HECTD4, HECT domain E3 ubiquitin protein ligase 4, Gallus gallus [A0A1D5PE05]

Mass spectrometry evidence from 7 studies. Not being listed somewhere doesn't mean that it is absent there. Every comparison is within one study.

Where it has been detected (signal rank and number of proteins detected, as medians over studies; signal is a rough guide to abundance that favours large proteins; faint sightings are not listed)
- bursa of Fabricius (Gallus gallus with Reticuloendotheliosis virus) | #1500 of 5600 (1 study)
- brain | #1600 of 6300 (1 study)
- liver | #2500 of 5300 (1 study)
- DT40 cells | #2700 of 5100 (2 studies, 2600 to 2900)
- midbrain | #3300 of 5800 (1 study)

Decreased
- chondrogenic micromass cultures from chicken embryonic limb bud chondroprogenitor cells; day 6 vs day 1 of chondrogenic culture: 1.9x (n=3)